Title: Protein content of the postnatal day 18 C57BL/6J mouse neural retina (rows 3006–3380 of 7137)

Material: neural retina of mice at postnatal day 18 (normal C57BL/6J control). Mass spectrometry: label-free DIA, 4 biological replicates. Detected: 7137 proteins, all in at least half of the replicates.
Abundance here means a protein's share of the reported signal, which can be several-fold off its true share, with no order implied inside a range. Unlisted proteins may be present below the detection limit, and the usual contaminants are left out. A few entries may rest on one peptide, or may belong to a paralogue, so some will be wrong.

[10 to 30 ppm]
- Abca5 Cholesterol transporter ABCA5
- Abca8b ABC-type organic anion transporter ABCA8B
- Abr Active breakpoint cluster region-related protein
- Acbd5 Acyl-CoA-binding domain-containing protein 5
- Ache Acetylcholinesterase
- Acot9 Acyl-coenzyme A thioesterase 9, mitochondrial
- Acsf3 Malonate--CoA ligase ACSF3, mitochondrial
- Adap2 Arf-GAP with dual PH domain-containing protein 2
- Adcy2 Adenylate cyclase type 2
- Adgrl3 Adhesion G protein-coupled receptor L3
- Agpat5 1-acyl-sn-glycerol-3-phosphate acyltransferase epsilon
- Agtrap Type-1 angiotensin II receptor-associated protein
- Akap12 A-kinase anchor protein 12
- Akap9 A-kinase anchor protein 9
- Akr1b7 Aldo-keto reductase family 1 member B7
- Aktip AKT-interacting protein
- Alg5 Dolichyl-phosphate beta-glucosyltransferase
- Ambra1 Activating molecule in BECN1-regulated autophagy protein 1
- Amt Aminomethyltransferase, mitochondrial
- Ank1 Ankyrin-1
- Apip Methylthioribulose-1-phosphate dehydratase
- Arfgap1 ADP-ribosylation factor GTPase-activating protein 1
- Arhgap35 Rho GTPase-activating protein 35
- Arhgap44 Rho GTPase-activating protein 44
- Arih1 E3 ubiquitin-protein ligase ARIH1
- Arl8a ADP-ribosylation factor-like protein 8A
- Armc6 Armadillo repeat-containing protein 6
- Asap1 Arf-GAP with SH3 domain, ANK repeat and PH domain-containing protein 1
- Asf1a Histone chaperone ASF1A
- Asph Aspartyl/asparaginyl beta-hydroxylase
- Atg4b Cysteine protease ATG4B
- Atp8a1 Phospholipid-transporting ATPase IA
- Atxn7l3b Ataxin-7-like protein 3B
- Bacc1 BPTF-associated chromatin complex component 1
- Bag1 BAG family molecular chaperone regulator 1
- Bcap31 B-cell receptor-associated protein 31
- Bcas3 BCAS3 microtubule associated cell migration factor
- Bckdha 2-oxoisovalerate dehydrogenase subunit alpha, mitochondrial
- Brpf3 Bromodomain and PHD finger-containing protein 3
- C3 Complement C3
- Cabp4 Calcium-binding protein 4
- Cabp5 Calcium-binding protein 5
- Cacna2d4 Voltage-dependent calcium channel subunit alpha-2/delta-4
- Camsap1 Calmodulin-regulated spectrin-associated protein 1
- Camsap2 Calmodulin-regulated spectrin-associated protein 2
- Capn5 Calpain-5
- Capns1 Calpain small subunit 1
- Casc3 Protein CASC3
- Cavin3 Caveolae-associated protein 3
- Cc2d1a Coiled-coil and C2 domain-containing protein 1A
- Ccdc124 Coiled-coil domain-containing protein 124
- Ccdc6 Coiled-coil domain-containing protein 6
- Cdhr1 Cadherin-related family member 1
- Cdk19 Cyclin-dependent kinase 19
- Cdk5rap3 CDK5 regulatory subunit-associated protein 3
- Cdv3 Protein CDV3
- Celf3 CUGBP Elav-like family member 3
- Chmp1a Charged multivesicular body protein 1a
- Chmp3 Charged multivesicular body protein 3
- Clint1 Clathrin interactor 1
- Clns1a Methylosome subunit pICln
- Clpx ATP-dependent clpX-like chaperone, mitochondrial
- Cmpk2 UMP-CMP kinase 2, mitochondrial
- Cnnm2 Metal transporter CNNM2
- Cntfr Ciliary neurotrophic factor receptor subunit alpha
- Coa3 Cytochrome c oxidase assembly factor 3 homolog, mitochondrial
- Coil Coilin
- Col1a2 Collagen alpha-2(I) chain
- Colgalt1 Procollagen galactosyltransferase 1
- Cpq Carboxypeptidase Q
- Creld1 Protein disulfide isomerase Creld1
- Crtap Cartilage-associated protein
- Csdc2 Cold shock domain-containing protein C2
- Csnk1g3 Casein kinase I isoform gamma-3
- Cstf3 Cleavage stimulation factor subunit 3
- Ctdp1 RNA polymerase II subunit A C-terminal domain phosphatase
- Ctsc Dipeptidyl peptidase 1
- Ctsf Cathepsin F
- Cyb5d2 Neuferricin
- Dag1 Dystroglycan 1
- Daxx Death domain-associated protein 6
- Dcun1d1 DCN1-like protein 1
- Dhfr Dihydrofolate reductase
- Dhps Deoxyhypusine synthase
- Dhrs4 Dehydrogenase/reductase SDR family member 4
- Dhx29 ATP-dependent RNA helicase DHX29
- Dhx8 ATP-dependent RNA helicase DHX8
- Dip2a Disco-interacting protein 2 homolog A
- Dis3l2 DIS3-like exonuclease 2
- Dlg3 Disks large homolog 3
- Dmtn Dematin
- Dnajc10 DnaJ homolog subfamily C member 10
- Dnajc2 DnaJ homolog subfamily C member 2
- Dpcd Protein DPCD
- E0CYV9 Uncharacterized protein C4orf54 homolog
- Eed Polycomb protein EED
- Eefsec Selenocysteine-specific elongation factor
- Efhd1 EF-hand domain-containing protein D1
- Efl1 Elongation factor-like GTPase 1
- Efnb1 Ephrin-B1
- Ehd1 EH domain-containing protein 1
- Elfn1 Protein ELFN1
- Elfn2 Protein phosphatase 1 regulatory subunit 29
- Elof1 Transcription elongation factor 1 homolog
- Emb Embigin
- Erap1 Endoplasmic reticulum aminopeptidase 1
- Ero1a ERO1-like protein alpha
- Esyt1 Extended synaptotagmin-1
- Exoc3 Exocyst complex component 3
- Exoc7 Exocyst complex component 7
- Exog Nuclease EXOG, mitochondrial
- Exosc6 Exosome complex component MTR3
- Exosc8 Exosome complex component RRP43
- Exosc9 Exosome complex component RRP45
- Fahd1 Oxaloacetate tautomerase FAHD1, mitochondrial
- Fam3c Protein FAM3C
- Farp1 FERM, ARHGEF and pleckstrin domain-containing protein 1
- Fxn Frataxin, mitochondrial
- Fxyd6 FXYD domain-containing ion transport regulator 6
- Gabrb2 Gamma-aminobutyric acid receptor subunit beta-2
- Gatad2b Transcriptional repressor p66-beta
- Gba1 Lysosomal acid glucosylceramidase
- Gfm1 Elongation factor G, mitochondrial
- Gid8 Glucose-induced degradation protein 8 homolog
- Gkap1 G kinase-anchoring protein 1
- Glb1 Beta-galactosidase
- Glrx Glutaredoxin-1
- Gmpr2 GMP reductase 2
- Gna12 Guanine nucleotide-binding protein subunit alpha-12
- Gnai3 Guanine nucleotide-binding protein G(i) subunit alpha-3
- Gnl3l Guanine nucleotide-binding protein-like 3-like protein
- Golga4 Golgin subfamily A member 4
- Golga5 Golgin subfamily A member 5
- Golga7 Golgin subfamily A member 7
- Gpaa1 GPI-anchor transamidase component GPAA1
- Gria3 Glutamate receptor 3
- Grk2 Beta-adrenergic receptor kinase 1
- Grm2 Metabotropic glutamate receptor 2
- Grpel1 GrpE protein homolog 1, mitochondrial
- Gsdme Gasdermin-E
- Gsn Gelsolin
- Gtf2a2 Transcription initiation factor IIA subunit 2
- Gucy2f Retinal guanylyl cyclase 2
- Hcn1 Potassium/sodium hyperpolarization-activated cyclic nucleotide-gated channel 1
- Hikeshi Protein Hikeshi
- Hip1r Huntingtin-interacting protein 1-related protein
- Hmg20a High mobility group protein 20A
- Hs2st1 Heparan sulfate 2-O-sulfotransferase 1
- Hspb6 Heat shock protein beta-6
- Hspg2 Basement membrane-specific heparan sulfate proteoglycan core protein
- Hypk Huntingtin-interacting protein K
- Ighg2b Immunoglobulin heavy constant gamma 2B
- Ilvbl 2-hydroxyacyl-CoA lyase 2
- Inpp4b Type II inositol 3,4-bisphosphate 4-phosphatase
- Inpp5f Phosphatidylinositide phosphatase SAC2
- Ints1 Integrator complex subunit 1
- Ints11 Integrator complex subunit 11
- Ipo13 Importin-13
- Iqgap1 Ras GTPase-activating-like protein IQGAP1
- Isoc2b Isochorismatase domain-containing protein 2B
- Isy1 Pre-mRNA-splicing factor ISY1 homolog
- Itga9 Integrin alpha-9
- Kat7 Histone acetyltransferase KAT7
- Kcnd3 A-type voltage-gated potassium channel KCND3
- Kdsr 3-ketodihydrosphingosine reductase
- Kif3a Kinesin-like protein KIF3A
- Kifc1 Kinesin-like protein KIFC1
- Lamb1 Laminin subunit beta-1
- Lamtor1 Ragulator complex protein LAMTOR1
- Lhpp Phospholysine phosphohistidine inorganic pyrophosphate phosphatase
- Lrrc40 Leucine-rich repeat-containing protein 40
- Lsm1 U6 snRNA-associated Sm-like protein LSm1
- Lss Lanosterol synthase
- Magi3 Membrane-associated guanylate kinase, WW and PDZ domain-containing protein 3
- Man2a2 Alpha-mannosidase 2x
- Map3k7 Mitogen-activated protein kinase kinase kinase 7
- Marcksl1 MARCKS-related protein
- Max Protein max
- Mbd2 Methyl-CpG-binding domain protein 2
- Mbnl2 Muscleblind-like protein 2
- Mettl26 Methyltransferase-like 26
- Mid1 E3 ubiquitin-protein ligase Midline-1
- Mif4gd MIF4G domain-containing protein
- Minpp1 Multiple inositol polyphosphate phosphatase 1
- Mlst8 Target of rapamycin complex subunit LST8
- Mms19 MMS19 nucleotide excision repair protein homolog
- Mpv17 Mitochondrial inner membrane protein Mpv17
- Mrpl21 Large ribosomal subunit protein bL21m
- Mrps15 Small ribosomal subunit protein uS15m
- Mrps27 Small ribosomal subunit protein mS27
- Mtmr2 Phosphatidylinositol-3,5-bisphosphate 3-phosphatase MTMR2
- Mvp Major vault protein
- Naa30 N-alpha-acetyltransferase 30
- Nav1 Neuron navigator 1
- Ndc1 Nucleoporin NDC1
- Nek7 Serine/threonine-protein kinase Nek7
- Nenf Neudesin
- Nherf1 Na(+)/H(+) exchange regulatory cofactor NHE-RF1
- Nhlrc2 NHL repeat-containing protein 2
- Nme3 Nucleoside diphosphate kinase 3
- Nmnat1 Nicotinamide/nicotinic acid mononucleotide adenylyltransferase 1
- Nol3 Nucleolar protein 3
- Nos1 Nitric oxide synthase 1
- Nrbp1 Nuclear receptor-binding protein
- Nt5c2 Cytosolic purine 5'-nucleotidase
- Nt5dc3 5'-nucleotidase domain-containing protein 3
- Nup43 Nucleoporin Nup43
- Ophn1 Oligophrenin-1
- Opn1sw Short-wave-sensitive opsin 1
- Osbpl2 Oxysterol-binding protein-related protein 2
- Osbpl9 Oxysterol-binding protein-related protein 9
- Pabir1 P2R1A-PPP2R2A-interacting phosphatase regulator 1
- Pak3 Serine/threonine-protein kinase PAK 3
- Papola Poly(A) polymerase alpha
- Papss1 Bifunctional 3'-phosphoadenosine 5'-phosphosulfate synthase 1
- Paqr4 Progestin and adipoQ receptor family member 4
- Parl Presenilin-associated rhomboid-like protein, mitochondrial
- Pcna Proliferating cell nuclear antigen
- Pdk2 [Pyruvate dehydrogenase (acetyl-transferring)] kinase isozyme 2, mitochondrial
- Pdpk1 3-phosphoinositide-dependent protein kinase 1
- Phf14 PHD finger protein 14
- Phkb Phosphorylase b kinase regulatory subunit beta
- Pip4p2 Type 2 phosphatidylinositol 4,5-bisphosphate 4-phosphatase
- Plcd1 1-phosphatidylinositol 4,5-bisphosphate phosphodiesterase delta-1
- Polr2j DNA-directed RNA polymerase II subunit RPB11
- Pomgnt2 Protein O-linked-mannose beta-1,4-N-acetylglucosaminyltransferase 2
- Ppil2 RING-type E3 ubiquitin-protein ligase PPIL2
- Ppp1r10 Serine/threonine-protein phosphatase 1 regulatory subunit 10
- Ppp1r14b Protein phosphatase 1 regulatory subunit 14B
- Ppp4r2 Serine/threonine-protein phosphatase 4 regulatory subunit 2
- Prkrip1 PRKR-interacting protein 1
- Prnp Major prion protein
- Prorsd1 Prolyl-tRNA synthetase associated domain-containing protein 1
- Prrc2a Protein PRRC2A
- Psmb7 Proteasome subunit beta type-7
- Psmg2 Proteasome assembly chaperone 2
- Ptk2 Focal adhesion kinase 1
- Ptprg Receptor-type tyrosine-protein phosphatase gamma
- Ptprk Receptor-type tyrosine-protein phosphatase kappa
- Ptprs Receptor-type tyrosine-protein phosphatase S
- Pus7 Pseudouridylate synthase 7 homolog
- Pygl Glycogen phosphorylase, liver form
- Q8WUR0 Protein C19orf12 homolog
- Qsox2 Sulfhydryl oxidase 2
- Rab12 Ras-related protein Rab-12
- Rab24 Ras-related protein Rab-24
- Rab3gap1 Rab3 GTPase-activating protein catalytic subunit
- Rab3ip Rab-3A-interacting protein
- Rab43 Ras-related protein Rab-43
- Rabgap1 Rab GTPase-activating protein 1
- Ralb Ras-related protein Ral-B
- Rap1a Ras-related protein Rap-1A
- Rax Retinal homeobox protein Rx
- Rbbp5 Retinoblastoma-binding protein 5
- Rbbp6 E3 ubiquitin-protein ligase RBBP6
- Rbm26 RNA-binding protein 26
- Reps1 RalBP1-associated Eps domain-containing protein 1
- Rer1 Protein RER1
- Retreg3 Reticulophagy regulator 3
- Rexo4 RNA exonuclease 4
- Rhob Rho-related GTP-binding protein RhoB
- Rnf14 E3 ubiquitin-protein ligase RNF14
- Rpa2 Replication protein A 32 kDa subunit
- Rpf2 Ribosome production factor 2 homolog
- Rpl22l1 Ribosomal protein eL22-like 1
- Rprd2 Regulation of nuclear pre-mRNA domain-containing protein 2
- Rps6kb2 Ribosomal protein S6 kinase beta-2
- Rsrc2 Arginine/serine-rich coiled-coil protein 2
- Rtbdn Retbindin
- Rufy1 RUN and FYVE domain-containing protein 1
- Seh1l Nucleoporin SEH1
- Selenoi Ethanolaminephosphotransferase 1
- Selenot Thioredoxin reductase-like selenoprotein T
- Senp3 Sentrin-specific protease 3
- Septin9 Septin-9
- Serpinb6 Serpin B6
- Setd1b Histone-lysine N-methyltransferase SETD1B
- Setd7 Histone-lysine N-methyltransferase SETD7
- Sgtb Small glutamine-rich tetratricopeptide repeat-containing protein beta
- Slc25a16 Solute carrier family 25 member 16
- Slc35b1 Solute carrier family 35 member B1
- Slc35b4 Nucleotide sugar transporter SLC35B4
- Slc6a6 Sodium- and chloride-dependent taurine transporter
- Slk STE20-like serine/threonine-protein kinase
- Smarcal1 SWI/SNF-related matrix-associated actin-dependent regulator of chromatin subfamily A-like protein 1
- Smpd4 Sphingomyelin phosphodiesterase 4
- Snapin SNARE-associated protein Snapin
- Snrpc U1 small nuclear ribonucleoprotein C
- Snx32 Sorting nexin-32
- Sorbs1 Sorbin and SH3 domain-containing protein 1
- Sparc SPARC
- Spast Spastin
- Ssbp1 Single-stranded DNA-binding protein, mitochondrial
- Stambp STAM-binding protein
- Stim1 Stromal interaction molecule 1
- Strn Striatin
- Suds3 Sin3 histone deacetylase corepressor complex component SDS3
- Sugp1 SURP and G-patch domain-containing protein 1
- Sumf2 Inactive C-alpha-formylglycine-generating enzyme 2
- Supv3l1 ATP-dependent RNA helicase SUPV3L1, mitochondrial
- Syne2 Nesprin-2
- Taf1d TATA box-binding protein-associated factor RNA polymerase I subunit D
- Taf9 Transcription initiation factor TFIID subunit 9
- Tango2 Transport and Golgi organization 2 homolog
- Tbc1d10b TBC1 domain family member 10B
- Tbk1 Serine/threonine-protein kinase TBK1
- Tbp TATA-box-binding protein
- Tbpl1 TATA box-binding protein-like 1
- Tenm3 Teneurin-3
- Tfcp2 Alpha-globin transcription factor CP2
- Them6 Protein THEM6
- Thsd7a Thrombospondin type-1 domain-containing protein 7A
- Timm8a1 Mitochondrial import inner membrane translocase subunit Tim8 A
- Tmcc2 Transmembrane and coiled-coil domains protein 2
- Tmem115 Transmembrane protein 115
- Tmem165 Putative divalent cation/proton antiporter TMEM165
- Tmem205 Transmembrane protein 205
- TMEM229B Transmembrane protein 229B
- Tmem254 Transmembrane protein 254
- Tmem63b Mechanosensitive cation channel TMEM63B
- Tmod3 Tropomodulin-3
- Tnks1bp1 182 kDa tankyrase-1-binding protein
- Tnpo3 Transportin-3
- Tnrc6b Trinucleotide repeat-containing gene 6B protein
- Toe1 Target of EGR1 protein 1
- Traf3 TNF receptor-associated factor 3
- Trafd1 TRAF-type zinc finger domain-containing protein 1
- Trappc2l Trafficking protein particle complex subunit 2-like protein
- Trappc6b Trafficking protein particle complex subunit 6B
- Trappc9 Trafficking protein particle complex subunit 9
- Trim67 Tripartite motif-containing protein 67
- Trip4 Activating signal cointegrator 1
- Trmt112 Multifunctional methyltransferase subunit TRM112-like protein
- Trmt6 tRNA (adenine(58)-N(1))-methyltransferase non-catalytic subunit TRM6
- Tssc4 U5 small nuclear ribonucleoprotein TSSC4
- Ttc3 E3 ubiquitin-protein ligase TTC3
- Ttc33 Tetratricopeptide repeat protein 33
- Tubg2 Tubulin gamma-2 chain
- Tubgcp2 Gamma-tubulin complex component 2
- Twf2 Twinfilin-2
- Txn2 Thioredoxin, mitochondrial
- U2af1l4 Splicing factor U2AF 26 kDa subunit
- Uba5 Ubiquitin-like modifier-activating enzyme 5
- Ube2e1 Ubiquitin-conjugating enzyme E2 E1
- Ube4b Ubiquitin conjugation factor E4 B
- Ubtd1 Ubiquitin domain-containing protein 1
- Unc45a Protein unc-45 homolog A
- Upf2 Regulator of nonsense transcripts 2
- Uqcc2 Ubiquinol-cytochrome c reductase complex assembly factor 2
- Uros Uroporphyrinogen-III synthase
- Usf1 Upstream stimulatory factor 1
- Vamp4 Vesicle-associated membrane protein 4
- Vcam1 Vascular cell adhesion protein 1
- Vma22 Vacuolar ATPase assembly protein VMA22
- Vps26c Vacuolar protein sorting-associated protein 26C
- Vps35l VPS35 endosomal protein-sorting factor-like
- Vps37a Vacuolar protein sorting-associated protein 37A
- Vps39 Vam6/Vps39-like protein
- Wapl Wings apart-like protein homolog
- Washc4 WASH complex subunit 4
- Wasl Actin nucleation-promoting factor WASL
- Wdr4 tRNA (guanine-N(7)-)-methyltransferase non-catalytic subunit WDR4
- Wdr54 WD repeat-containing protein 54
- Xpot Exportin-T
- Xrn1 5'-3' exoribonuclease 1
- Yes1 Tyrosine-protein kinase Yes
- Yipf4 Protein YIPF4
- Zc3h11a Zinc finger CCCH domain-containing protein 11A
- Zc3h13 Zinc finger CCCH domain-containing protein 13
- Zer1 Protein zer-1 homolog
- Zfyve1 Zinc finger FYVE domain-containing protein 1
- Zmiz1 Zinc finger MIZ domain-containing protein 1
- Znf219 Zinc finger protein 219
- Znf771 Zinc finger protein 771
- Zw10 Centromere/kinetochore protein zw10 homolog